**Glucosidase 2 subunit beta (MGAL_10B008376) in Mytilus galloprovincialis [A0A8B6BHJ8]**

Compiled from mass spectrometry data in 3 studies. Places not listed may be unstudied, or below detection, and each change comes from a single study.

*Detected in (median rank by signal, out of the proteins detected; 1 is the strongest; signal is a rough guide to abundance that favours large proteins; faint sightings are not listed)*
  oocytes	rank 120 of 2700 (1 study)
  gill	rank 580 of 3600 (1 study)
  hemocytes	rank 490 of 1100 (1 study)